# Proteasome subunit beta (I1JXI9), Glycine max

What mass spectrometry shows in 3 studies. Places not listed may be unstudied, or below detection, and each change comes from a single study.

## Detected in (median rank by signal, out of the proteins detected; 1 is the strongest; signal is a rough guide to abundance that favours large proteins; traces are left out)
alternative protein food	#280 of 4300 (1 study)
leaf	#510 of 7200 (1 study)
seed	#670 of 3500 (1 study)